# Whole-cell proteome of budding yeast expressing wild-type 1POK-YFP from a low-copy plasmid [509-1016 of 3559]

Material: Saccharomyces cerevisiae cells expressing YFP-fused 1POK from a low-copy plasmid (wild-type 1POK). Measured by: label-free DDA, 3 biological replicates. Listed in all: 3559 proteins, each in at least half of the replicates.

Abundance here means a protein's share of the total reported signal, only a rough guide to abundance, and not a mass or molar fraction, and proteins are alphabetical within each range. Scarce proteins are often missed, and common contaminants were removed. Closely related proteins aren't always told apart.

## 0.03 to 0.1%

| Gene name | Description |
| --- | --- |
| AAP1 | Alanine/arginine aminopeptidase |
| ADH6 | NADP-dependent alcohol dehydrogenase 6 |
| ARC35 | Actin-related protein 2/3 complex subunit 2 |
| ARG5,6 | Protein ARG5,6, mitochondrial |
| ARO3 | Phospho-2-dehydro-3-deoxyheptonate aldolase, phenylalanine-inhibited |
| ARO7 | Chorismate mutase |
| ARP2 | Actin-related protein 2 |
| ARX1 | Probable metalloprotease ARX1 |
| CCS1 | Superoxide dismutase 1 copper chaperone |
| CDC39 | General negative regulator of transcription subunit 1 |
| DLD3 | D-2-hydroxyglutarate--pyruvate transhydrogenase DLD3 |
| DNM1 | Dynamin-related protein DNM1 |
| DPH5 | Diphthine methyl ester synthase |
| EGD1 | Nascent polypeptide-associated complex subunit beta-1 |
| EHT1 | Medium-chain fatty acid ethyl ester synthase/esterase 2 |
| EMW1 | Essential for maintenance of the cell wall protein 1 |
| ERG1 | Squalene epoxidase ERG1 |
| ERG2 | C-8 sterol isomerase ERG2 |
| ERP1 | Protein ERP1 |
| FAA4 | Long-chain-fatty-acid--CoA ligase 4 |
| FSH1 | Family of serine hydrolases 1 |
| GCD6 | Translation initiation factor eIF2B subunit epsilon |
| GCS1 | ADP-ribosylation factor GTPase-activating protein GCS1 |
| GCV2 | Glycine dehydrogenase (decarboxylating), mitochondrial |
| GDI1 | Rab GDP-dissociation inhibitor |
| GET4 | Golgi to ER traffic protein 4 |
| GGC1 | Mitochondrial GTP/GDP carrier protein 1 |
| GLC7 | Serine/threonine-protein phosphatase PP1-2 |
| GPD2 | Glycerol-3-phosphate dehydrogenase [NAD(+)] 2, mitochondrial |
| GRX2 | Glutaredoxin-2 |
| GSF2 | Glucose-signaling factor 2 |
| HEK2 | Heterogeneous nuclear rnp K-like protein 2 |
| HTA1 | Histone H2A.1 |
| IDI1 | Isopentenyl-diphosphate delta-isomerase |
| KRE33 | RNA cytidine acetyltransferase |
| LHP1 | La protein homolog |
| MLP1 | Protein MLP1 |
| NAT1 | N-terminal acetyltransferase A complex subunit NAT1 |
| NDE1 | External NADH-ubiquinone oxidoreductase 1, mitochondrial |
| NIF3 | NGG1-interacting factor 3 |
| NOP7 | Pescadillo homolog |
| NUG1 | Nuclear GTP-binding protein NUG1 |
| NUP133 | Nucleoporin NUP133 |
| OXP1 | 5-oxoprolinase |
| PFY1 | Profilin |
| PRO1 | Glutamate 5-kinase |
| PRO3 | Pyrroline-5-carboxylate reductase |
| PRS3 | Ribose-phosphate pyrophosphokinase 3 |
| PRS5 | Ribose-phosphate pyrophosphokinase 5 |
| PUP3 | Proteasome subunit beta type-3 |
| QRI1 | UDP-N-acetylglucosamine pyrophosphorylase |
| RDL1 | Thiosulfate:glutathione sulfurtransferase |
| RFA1 | Replication factor A protein 1 |
| RPA135 | DNA-directed RNA polymerase I subunit RPA135 |
| RPL15A | Large ribosomal subunit protein eL15A |
| RPL31A | Large ribosomal subunit protein eL31A |
| RPL8A | Large ribosomal subunit protein eL8A |
| RPO26 | DNA-directed RNA polymerases I, II, and III subunit RPABC2 |
| RPS21A | Small ribosomal subunit protein eS21A |
| RPS21B | Small ribosomal subunit protein eS21B |
| RTN1 | Reticulon-like protein 1 |
| SEC28 | Coatomer subunit epsilon |
| SEC4 | Ras-related protein SEC4 |
| SEC63 | Protein translocation protein SEC63 |
| SHB17 | Sedoheptulose 1,7-bisphosphatase |
| TDH2 | Glyceraldehyde-3-phosphate dehydrogenase 2 |
| THO1 | Protein THO1 |
| TIF35 | Eukaryotic translation initiation factor 3 subunit G |
| TIM44 | Mitochondrial import inner membrane translocase subunit TIM44 |
| TMA108 | Protein TMA108 |
| TOM1 | E3 ubiquitin-protein ligase TOM1 |
| TPA1 | Prolyl 3,4-dihydroxylase TPA1 |
| TPS2 | Trehalose-phosphatase |
| TUB1 | Tubulin alpha-1 chain |
| TUF1 | Elongation factor Tu, mitochondrial |
| URA6 | Uridylate kinase |
| UTP20 | U3 small nucleolar RNA-associated protein 20 |
| UTP22 | U3 small nucleolar RNA-associated protein 22 |
| VPS4 | Vacuolar protein sorting-associated protein 4 |
| YCP4 | Flavoprotein-like protein YCP4 |
| YER156C | MYG1 protein YER156C |
| YMR027W | Damage-control phosphatase YMR027W |
| YMR315W | Uncharacterized protein YMR315W |
| YNL134C | Uncharacterized protein YNL134C |
| YPT1 | GTP-binding protein YPT1 |
| YPT52 | GTP-binding protein YPT52 |
| YPT7 | Ypt/Rab-type GTPase YPT7 |

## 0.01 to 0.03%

| Symbol | Name |
| --- | --- |
| 81_2vyc-wt |  |
| ABP140 | tRNA(Thr) (cytosine(32)-N(3))-methyltransferase |
| ACB1 | Acyl-CoA-binding protein |
| ACO2 | Homocitrate dehydratase, mitochondrial |
| ADE4 | Amidophosphoribosyltransferase |
| AFG2 | ATPase family gene 2 protein |
| AHA1 | Hsp90 co-chaperone AHA1 |
| AIM45 | Probable electron transfer flavoprotein subunit alpha, mitochondrial |
| AIM6 | Altered inheritance of mitochondria protein 6 |
| AIP1 | Actin-interacting protein 1 |
| ALT1 | Alanine aminotransferase, mitochondrial |
| AMD1 | AMP deaminase |
| APD1 | Actin patches distal protein 1 |
| APE1 | Vacuolar aminopeptidase 1 |
| APE4 | Aspartyl aminopeptidase 4 |
| APL2 | AP-1 complex subunit beta-1 |
| APL5 | AP-3 complex subunit delta |
| APL6 | AP-3 complex subunit beta |
| APN1 | Apurinic-apyrimidinic endonuclease 1 |
| ARC15 | Actin-related protein 2/3 complex subunit 5 |
| ARD1 | N-terminal acetyltransferase A complex catalytic subunit ARD1 |
| ARF2 | ADP-ribosylation factor 2 |
| ARI1 | NADPH-dependent aldehyde reductase ARI1 |
| ARL1 | ADP-ribosylation factor-like protein 1 |
| ARO9 | Aromatic amino acid aminotransferase 2 |
| ATG27 | Autophagy-related protein 27 |
| ATP7 | ATP synthase subunit d, mitochondrial |
| AYR1 | NADPH-dependent 1-acyldihydroxyacetone phosphate reductase |
| BCY1 | cAMP-dependent protein kinase regulatory subunit |
| BEM2 | GTPase-activating protein BEM2/IPL2 |
| BFR2 | Protein BFR2 |
| BLM10 | Proteasome activator BLM10 |
| BMH2 | Protein BMH2 |
| BNA1 | 3-hydroxyanthranilate 3,4-dioxygenase |
| BNA6 | Nicotinate-nucleotide pyrophosphorylase [carboxylating] |
| BRE5 | UBP3-associated protein BRE5 |
| BRO1 | Vacuolar-sorting protein BRO1 |
| BRX1 | Ribosome biogenesis protein BRX1 |
| CAF20 | Cap-associated protein CAF20 |
| CAJ1 | Protein CAJ1 |
| CAP1 | F-actin-capping protein subunit alpha |
| CAP2 | F-actin-capping protein subunit beta |
| CBC2 | Nuclear cap-binding protein subunit 2 |
| CCP1 | Cytochrome c peroxidase, mitochondrial |
| CDC10 | Cell division control protein 10 |
| CDC11 | Cell division control protein 11 |
| CDC12 | Cell division control protein 12 |
| CDC28 | Cyclin-dependent kinase 1 |
| CDC53 | Cell division control protein 53 |
| CHS5 | Chitin biosynthesis protein CHS5 |
| CIC1 | Proteasome-interacting protein CIC1 |
| CIR1 | Probable electron transfer flavoprotein subunit beta |
| CIT1 | Citrate synthase, mitochondrial |
| CKI1 | Choline kinase |
| CLC1 | Clathrin light chain |
| CMK2 | Calcium/calmodulin-dependent protein kinase II |
| CNS1 | Hsp70/Hsp90 co-chaperone CNS1 |
| COX2 | Cytochrome c oxidase subunit 2 |
| COX6 | Cytochrome c oxidase subunit 6, mitochondrial |
| CPR5 | Peptidyl-prolyl cis-trans isomerase D |
| CPS1 | Carboxypeptidase S |
| CRP1 | Cruciform DNA-recognizing protein 1 |
| CSR1 | Phosphatidylinositol transfer protein CSR1 |
| CUE5 | Ubiquitin-binding protein CUE5 |
| CWH41 | Mannosyl-oligosaccharide glucosidase |
| CYC8 | General transcriptional corepressor CYC8 |
| CYM1 | Presequence protease, mitochondrial |
| DBP10 | ATP-dependent RNA helicase DBP10 |
| DBP3 | ATP-dependent RNA helicase DBP3 |
| DBP9 | ATP-dependent RNA helicase DBP9 |
| DCP2 | m7GpppN-mRNA hydrolase |
| DCS1 | m7GpppX diphosphatase |
| DEF1 | RNA polymerase II degradation factor 1 |
| DIS3 | Exosome complex exonuclease DIS3 |
| DOA1 | Protein DOA1 |
| DPL1 | Sphingosine-1-phosphate lyase |
| DSK2 | Ubiquitin domain-containing protein DSK2 |
| DST1 | Transcription elongation factor S-II |
| DTD1 | D-aminoacyl-tRNA deacylase |
| DUG2 | Probable di- and tripeptidase DUG2 |
| ECM33 | Cell wall protein ECM33 |
| EFM5 | Protein-lysine N-methyltransferase EFM5 |
| ELP3 | Elongator complex protein 3 |
| EMC1 | ER membrane protein complex subunit 1 |
| EMC2 | ER membrane protein complex subunit 2 |
| EMC5 | ER membrane protein complex subunit 5 |
| EMG1 | Ribosomal RNA small subunit methyltransferase NEP1 |
| END3 | Actin cytoskeleton-regulatory complex protein END3 |
| ENP1 | Essential nuclear protein 1 |
| ENP2 | Ribosome biogenesis protein ENP2 |
| ENT3 | Epsin-3 |
| ERB1 | Ribosome biogenesis protein ERB1 |
| ERG11 | Lanosterol 14-alpha demethylase CYP51 |
| ERG26 | Sterol-4-alpha-carboxylate 3-dehydrogenase ERG26, decarboxylating |
| ERG27 | 3-keto-steroid reductase ERG27 |
| ERG5 | C-22 sterol desaturase ERG5 |
| ERV25 | Endoplasmic reticulum vesicle protein 25 |
| ESS1 | Peptidyl-prolyl cis-trans isomerase ESS1 |
| ETT1 | Enhancer of translation termination 1 |
| EUG1 | Protein disulfide-isomerase EUG1 |
| FCY1 | Cytosine deaminase |
| FKS1 | 1,3-beta-glucan synthase component FKS1 |
| FMP52 | Protein FMP52, mitochondrial |
| FOL1 | Folic acid synthesis protein FOL1 |
| FPR3 | Peptidyl-prolyl cis-trans isomerase |
| FRA1 | Putative Xaa-Pro aminopeptidase FRA1 |
| FSF1 | Sideroflexin FSF1 |
| GBP2 | Serine/arginine (SR)-type shuttling mRNA binding protein GBP2 |
| GCD1 | Translation initiation factor eIF2B subunit gamma |
| GCD7 | Translation initiation factor eIF2B subunit beta |
| GCV1 | Aminomethyltransferase, mitochondrial |
| GDA1 | Guanosine-diphosphatase |
| GEA1 | ARF guanine-nucleotide exchange factor 1 |
| GEA2 | ARF guanine-nucleotide exchange factor 2 |
| GGA2 | ADP-ribosylation factor-binding protein GGA2 |
| GIM4 | Prefoldin subunit 2 |
| GLC3 | 1,4-alpha-glucan-branching enzyme |
| GLO3 | ADP-ribosylation factor GTPase-activating protein GLO3 |
| GLR1 | Glutathione reductase |
| GOS1 | Golgi SNAP receptor complex member 1 |
| GPD1 | Glycerol-3-phosphate dehydrogenase [NAD(+)] 1 |
| GPP2 | Glycerol-1-phosphate phosphohydrolase 2 |
| GPX2 | Glutathione peroxidase-like peroxiredoxin 2 |
| GSH2 | Glutathione synthetase GSH2 |
| GSP1 | GTP-binding nuclear protein GSP1/CNR1 |
| GSY2 | Glycogen [starch] synthase isoform 2 |
| GTT1 | Glutathione S-transferase 1 |
| HAM1 | Inosine triphosphate pyrophosphatase |
| HAS1 | ATP-dependent RNA helicase HAS1 |
| HCH1 | Hsp90 co-chaperone HCH1 |
| HEM1 | 5-aminolevulinate synthase, mitochondrial |
| HEM12 | Uroporphyrinogen decarboxylase |
| HEM13 | Oxygen-dependent coproporphyrinogen-III oxidase |
| HEM2 | Delta-aminolevulinic acid dehydratase |
| HFD1 | Fatty aldehyde dehydrogenase HFD1 |
| HGH1 | Protein HGH1 |
| HIS5 | Histidinol-phosphate aminotransferase |
| HMO1 | High mobility group protein 1 |
| HMT1 | Protein arginine N-methyltransferase 1 |
| HOM3 | Aspartokinase |
| HPT1 | Hypoxanthine-guanine phosphoribosyltransferase |
| HRP1 | Nuclear polyadenylated RNA-binding protein 4 |
| HTZ1 | Histone H2A.Z |
| HYP2 | Eukaryotic translation initiation factor 5A-1 |
| HYR1 | Glutathione peroxidase-like peroxiredoxin HYR1 |
| IFA38 | Very-long-chain 3-oxoacyl-CoA reductase |
| ILV6 | Acetolactate synthase small subunit, mitochondrial |
| IMD4 | Inosine-5'-monophosphate dehydrogenase 4 |
| INP53 | Polyphosphatidylinositol phosphatase INP53 |
| IRC24 | Benzil reductase ((S)-benzoin forming) IRC24 |
| ISN1 | IMP-specific 5'-nucleotidase 1 |
| ISW1 | ISWI chromatin-remodeling complex ATPase ISW1 |
| KAP104 | Importin subunit beta-2 |
| KEL1 | Kelch repeat-containing protein 1 |
| KGD2 | Dihydrolipoyllysine-residue succinyltransferase component of 2-oxoglutarate dehydrogenase complex, mitochondrial |
| LAP2 | Leucine aminopeptidase 2 |
| LEU9 | 2-isopropylmalate synthase 2, mitochondrial |
| LHS1 | Heat shock protein 70 homolog LHS1 |
| LSG1 | Large subunit GTPase 1 |
| LSM12 | Protein LSM12 |
| LSM4 | LSM complex subunit LSM4 |
| LYS1 | Saccharopine dehydrogenase [NAD(+), L-lysine-forming] |
| LYS21 | Homocitrate synthase, mitochondrial |
| LYS4 | Homoaconitase, mitochondrial |
| MAE1 | NAD-dependent malic enzyme, mitochondrial |
| MAP1 | Methionine aminopeptidase 1 |
| MAP2 | Methionine aminopeptidase 2 |
| MAS1 | Mitochondrial-processing peptidase subunit beta |
| MAS2 | Mitochondrial-processing peptidase subunit alpha |
| MCA1 | Metacaspase-1 |
| MCK1 | Protein kinase MCK1 |
| MCM3 | DNA replication licensing factor MCM3 |
| MCM4 | DNA replication licensing factor MCM4 |
| MCM5 | Minichromosome maintenance protein 5 |
| MCM6 | DNA replication licensing factor MCM6 |
| MCM7 | DNA replication licensing factor MCM7 |
| MCR1 | NADH-cytochrome b5 reductase 2 |
| MCY1 | Putative mitochondrial cysteine synthase |
| MDM20 | N-terminal acetyltransferase B complex subunit MDM20 |
| MDM38 | Mitochondrial distribution and morphology protein 38 |
| MDY2 | Ubiquitin-like protein MDY2 |
| MET13 | Methylenetetrahydrofolate reductase 2 |
| MET22 | 3'(2'),5'-bisphosphate nucleotidase |
| MET5 | Sulfite reductase [NADPH] subunit beta |
| MET7 | Folylpolyglutamate synthase |
| MEX67 | mRNA export factor MEX67 |
| MIC60 | MICOS complex subunit MIC60 |
| MKT1 | Post-transcriptional regulator MKT1 |
| MNN2 | Alpha-1,2-mannosyltransferase MNN2 |
| MPP10 | U3 small nucleolar RNA-associated protein MPP10 |
| MRI1 | Methylthioribose-1-phosphate isomerase |
| MRN1 | RNA-binding protein MRN1 |
| MRT4 | Ribosome assembly factor MRT4 |
| MSC7 | Putative aldehyde dehydrogenase-like protein YHR039C |
| MTC1 | Maintenance of telomere capping protein 1 |
| MTD1 | Methylenetetrahydrofolate dehydrogenase [NAD(+)] |
| MTR4 | ATP-dependent RNA helicase DOB1 |
| MYO5 | Myosin-5 |
| NAB3 | Nuclear polyadenylated RNA-binding protein 3 |
| NAN1 | NET1-associated nuclear protein 1 |
| NBR9 | Endonuclease NBR9 |
| NET1 | Nucleolar protein NET1 |
| NFS1 | Cysteine desulfurase, mitochondrial |
| NFU1 | NifU-like protein, mitochondrial |
| NIT3 | Omega-amidase NIT3 |
| NMA111 | Pro-apoptotic serine protease NMA111 |
| NMD5 | Nonsense-mediated mRNA decay protein 5 |
| NMT1 | Glycylpeptide N-tetradecanoyltransferase |
| NOG1 | Nucleolar GTP-binding protein 1 |
| NOG2 | Nucleolar GTP-binding protein 2 |
| NOP13 | Nucleolar protein 13 |
| NOP2 | 25S rRNA (cytosine(2870)-C(5))-methyltransferase |
| NOP4 | Nucleolar protein 4 |
| NOP6 | Nucleolar protein 6 |
| NOT3 | General negative regulator of transcription subunit 3 |
| NOT5 | General negative regulator of transcription subunit 5 |
| NPL6 | Chromatin structure-remodeling complex subunit RSC7 |
| NSP1 | Nucleoporin NSP1 |
| NTH1 | Cytosolic neutral trehalase |
| NUP159 | Nucleoporin NUP159 |
| NUP170 | Nucleoporin NUP170 |
| NUP192 | Nucleoporin NUP192 |
| NUP2 | Nucleoporin NUP2 |
| NUP60 | Nucleoporin NUP60 |
| OAC1 | Mitochondrial oxaloacetate transport protein |
| ODC2 | Mitochondrial 2-oxodicarboxylate carrier 2 |
| OM45 | Mitochondrial outer membrane protein OM45 |
| PAN1 | Actin cytoskeleton-regulatory complex protein PAN1 |
| PAN6 | Pantoate--beta-alanine ligase |
| PBI2 | Protease B inhibitor 2 |
| PCM1 | Phosphoacetylglucosamine mutase |
| PCS60 | Oxalate--CoA ligase |
| PDR16 | Phosphatidylinositol transfer protein PDR16 |
| PDX1 | Pyruvate dehydrogenase complex protein X component, mitochondrial |
| PDX3 | Pyridoxamine 5'-phosphate oxidase |
| PEP1 | Vacuolar protein sorting/targeting protein VPS10 |
| PET10 | Protein PET10 |
| PEX19 | Peroxisomal membrane protein import receptor PEX19 |
| PFD1 | Prefoldin subunit 1 |
| PGA3 | Plasma membrane-associated coenzyme Q6 reductase PGA3 |
| PGM1 | Phosphoglucomutase 1 |
| PHO13 | 4-nitrophenylphosphatase |
| PHO8 | Repressible alkaline phosphatase |
| PHO81 | Phosphate system positive regulatory protein PHO81 |
| PHO86 | Inorganic phosphate transporter PHO86 |
| POL5 | rDNA transcriptional regulator POL5 |
| PPT1 | Serine/threonine-protein phosphatase T |
| PPX1 | Polyphosphatase |
| PRB1 | Cerevisin |
| PRE10 | Probable proteasome subunit alpha type-7 |
| PRE3 | Proteasome subunit beta type-1 |
| PRE6 | Proteasome subunit alpha type-4 |
| PRE7 | Proteasome subunit beta type-6 |
| PRE8 | Proteasome subunit alpha type-2 |
| PRS1 | Ribose-phosphate pyrophosphokinase 1 |
| PTC2 | Protein phosphatase 2C homolog 2 |
| PTC7 | Protein phosphatase 2C homolog 7, mitochondrial |
| PUF6 | Pumilio homology domain family member 6 |
| PUP1 | Proteasome subunit beta type-2 |
| PUS1 | tRNA pseudouridine synthase 1 |
| PUS4 | tRNA pseudouridine synthase 4 |
| PUS7 | Multisubstrate pseudouridine synthase 7 |
| PUT2 | Delta-1-pyrroline-5-carboxylate dehydrogenase, mitochondrial |
| PYC2 | Pyruvate carboxylase 2 |
| RAP1 | DNA-binding protein RAP1 |
| RAS2 | Ras-like protein 2 |
| RBG1 | Ribosome-interacting GTPase 1 |
| RBG2 | Ribosome-interacting GTPase 2 |
| RBL2 | Tubulin-specific chaperone A |
| RCK2 | Serine/threonine-protein kinase RCK2 |
| RCN2 | Regulator of calcineurin 2 |
| RDI1 | Rho GDP-dissociation inhibitor |
| RET2 | Coatomer subunit delta |
| RFC2 | Replication factor C subunit 2 |
| RFC3 | Replication factor C subunit 3 |
| RFS1 | Protein RFS1 |
| RHO1 | GTP-binding protein RHO1 |
| RHO3 | GTP-binding protein RHO3 |
| RIA1 | Ribosome assembly protein 1 |
| RIB4 | 6,7-dimethyl-8-ribityllumazine synthase |
| RIX1 | Pre-rRNA-processing protein RIX1 |
| RIX7 | Ribosome biogenesis ATPase RIX7 |
| RKI1 | Ribose-5-phosphate isomerase |
| RKR1 | E3 ubiquitin-protein ligase listerin |
| RLP7 | Ribosome biogenesis protein RLP7 |
| ROK1 | ATP-dependent RNA helicase ROK1 |
| RPA43 | DNA-directed RNA polymerase I subunit RPA43 |
| RPA49 | DNA-directed RNA polymerase I subunit RPA49 |
| RPB11 | DNA-directed RNA polymerase II subunit RPB11 |
| RPB3 | DNA-directed RNA polymerase II subunit RPB3 |
| RPC19 | DNA-directed RNA polymerases I and III subunit RPAC2 |
| RPD3 | Histone deacetylase RPD3 |
| RPE1 | Ribulose-phosphate 3-epimerase |
| RPL13B | Large ribosomal subunit protein eL13B |
| RPL21B | Large ribosomal subunit protein eL21B |
| RPL33A | Large ribosomal subunit protein eL33A |
| RPL34B | Large ribosomal subunit protein eL34B |
| RPL4B | Large ribosomal subunit protein uL4B |
| RPL7B | Large ribosomal subunit protein uL30B |
| RPN10 | 26S proteasome regulatory subunit RPN10 |
| RPN3 | 26S proteasome regulatory subunit RPN3 |
| RPN6 | 26S proteasome regulatory subunit RPN6 |
| RPN8 | 26S proteasome regulatory subunit RPN8 |
| RPO31 | DNA-directed RNA polymerase III subunit RPC1 |
| RPS26A | Small ribosomal subunit protein eS26A |
| RPS30A | Small ribosomal subunit protein eS30A |
| RPT4 | 26S proteasome subunit RPT4 |
| RRB1 | Ribosome assembly protein RRB1 |
| RRP3 | ATP-dependent rRNA helicase RRP3 |
| RSC8 | Chromatin structure-remodeling complex protein RSC8 |
| RVS167 | Reduced viability upon starvation protein 167 |
| SAM4 | Homocysteine S-methyltransferase 2 |
| SCW4 | Probable family 17 glucosidase SCW4 |
| SDA1 | Protein SDA1 |
| SDS22 | Protein phosphatase 1 regulatory subunit SDS22 |
| SEC17 | Alpha-soluble NSF attachment protein |
| SEC61 | Protein transport protein SEC61 |
| SEC72 | Translocation protein SEC72 |
| SEY1 | Protein SEY1 |
| SFH5 | Phosphatidylinositol transfer protein SFH5 |
| SHE10 | Outer spore wall assembly protein SHE10 |
| SHP1 | UBX domain-containing protein 1 |
| SHS1 | Seventh homolog of septin 1 |
| SKI2 | Antiviral helicase SKI2 |
| SKI3 | Superkiller protein 3 |
| SKP1 | Suppressor of kinetochore protein 1 |
| SLA1 | Actin cytoskeleton-regulatory complex protein SLA1 |
| SLY1 | Protein SLY1 |
| SMI1 | Cell wall assembly regulator SMI1 |
| SNF4 | 5'-AMP-activated protein kinase subunit gamma |
| SOD2 | Superoxide dismutase [Mn], mitochondrial |
| SPN1 | Transcription factor SPN1 |
| SRM1 | Guanine nucleotide exchange factor SRM1 |
| SRO9 | RNA-binding protein SRO9 |
| SRP101 | Signal recognition particle receptor subunit alpha homolog |
| SRP14 | Signal recognition particle subunit SRP14 |
| SRP40 | Suppressor protein SRP40 |
| SRP54 | Signal recognition particle subunit SRP54 |
| SRP68 | Signal recognition particle subunit SRP68 |
| SSA4 | Heat shock protein SSA4 |
| SSD1 | Protein SSD1 |
| SSE2 | Heat shock protein homolog SSE2 |
| SSP120 | Protein SSP120 |
| STE23 | A-factor-processing enzyme |
| STH1 | Nuclear protein STH1/NPS1 |
| SUI1 | Eukaryotic translation initiation factor eIF-1 |
| SVF1 | Ceramide-binding protein SVF1 |
| SWI3 | SWI/SNF complex subunit SWI3 |
| SYP1 | Suppressor of yeast profilin deletion |
| TAF14 | Transcription initiation factor TFIID subunit 14 |
| TAF5 | SAGA complex/transcription factor TFIID complex subunit TAF5 |
| TAF6 | SAGA complex/transcription factor TFIID complex subunit TAF6 |
| TCB1 | Tricalbin-1 |
| TCB2 | Tricalbin-2 |
| THI21 | Hydroxymethylpyrimidine/phosphomethylpyrimidine kinase THI21 |
| TIF11 | Eukaryotic translation initiation factor 1A |
| TIF4631 | Eukaryotic initiation factor 4F subunit p150 |
| TIF6 | Eukaryotic translation initiation factor 6 |
| TIM50 | Mitochondrial import inner membrane translocase subunit TIM50 |
| TMA17 | Translation machinery-associated protein 17 |
| TMA22 | Translation machinery-associated protein 22 |
| TMA7 | Translation machinery-associated protein 7 |
| TOM20 | Mitochondrial import receptor subunit TOM20 |
| TOM22 | Mitochondrial import receptor subunit TOM22 |
| TOM71 | Protein TOM71 |
| TOP2 | DNA topoisomerase 2 |
| TPD3 | Protein phosphatase PP2A regulatory subunit A |
| TPM2 | Tropomyosin-2 |
| TPS3 | Trehalose synthase complex regulatory subunit TPS3 |
| TRM1 | tRNA (guanine(26)-N(2))-dimethyltransferase, mitochondrial |
| TRM3 | tRNA (guanosine(18)-2'-O)-methyltransferase |
| TRM82 | tRNA (guanine-N(7)-)-methyltransferase non-catalytic subunit TRM82 |
| TRP4 | Anthranilate phosphoribosyltransferase |
| TSR1 | Ribosome biogenesis protein TSR1 |
| TUM1 | Thiosulfate sulfurtransferase TUM1 |
| TUP1 | General transcriptional corepressor TUP1 |
| TWF1 | Twinfilin-1 |
| UBC1 | Ubiquitin-conjugating enzyme E2 1 |
| UBC13 | Ubiquitin-conjugating enzyme E2 13 |
| UBP2 | Ubiquitin carboxyl-terminal hydrolase 2 |
| UBP6 | Ubiquitin carboxyl-terminal hydrolase 6 |
| UFD2 | E4 ubiquitin-protein ligase UFD2 |
| UGA1 | 4-aminobutyrate aminotransferase |
| URA4 | Dihydroorotase |
| URA8 | CTP synthase 2 |
| UTP9 | U3 small nucleolar RNA-associated protein 9 |
| UTR4 | Enolase-phosphatase E1 |
| VAC8 | Vacuolar protein 8 |
| VIP1 | Inositol hexakisphosphate and diphosphoinositol-pentakisphosphate kinase |
| VMA10 | V-type proton ATPase subunit G |
| VMA8 | V-type proton ATPase subunit D |
| VPS74 | Vacuolar protein sorting-associated protein 74 |
| VTI1 | t-SNARE VTI1 |
| WBP1 | Dolichyl-diphosphooligosaccharide--protein glycosyltransferase subunit WBP1 |
| WWM1 | WW domain-containing protein WWM1 |
| YAR1 | Ankyrin repeat-containing protein YAR1 |
| YBL036C | Pyridoxal phosphate homeostasis protein |
| YBR056W | Uncharacterized glycosyl hydrolase YBR056W |
| YBT1 | ATP-dependent bile acid permease |
| YCR051W | Ankyrin repeat-containing protein YCR051W |
| YFR016C | Uncharacterized protein YFR016C |
| YGR054W | Eukaryotic translation initiation factor 2A |
| YJL055W | LOG family protein YJL055W |
| YJL068C | S-formylglutathione hydrolase |
| YKE2 | Prefoldin subunit 6 |
| YKL033W-A | Probable pseudouridine-5'-phosphatase YKL033W-A |
| YKR018C | IML2-like protein YKR018C |
| YLR257W | Uncharacterized protein YLR257W |
| YME1 | Mitochondrial inner membrane i-AAA protease supercomplex subunit YME1 |
| YMR178W | Uncharacterized protein YMR178W |
| YMR196W | Uncharacterized protein YMR196W |
| YNL108C | Uncharacterized protein YNL108C |
| YNR021W | UPF0674 endoplasmic reticulum membrane protein YNR021W |
| YNR034W-A | Uncharacterized protein YNR034W-A |
| YOL057W | Probable dipeptidyl peptidase 3 |
| YOR131C | Uncharacterized hydrolase YOR131C |
| YPR127W | Putative pyridoxal reductase |
| YPR148C | Uncharacterized protein YPR148C |
| YPT6 | GTP-binding protein YPT6 |
| YSA1 | ADP-ribose pyrophosphatase |
| YTM1 | Ribosome biogenesis protein YTM1 |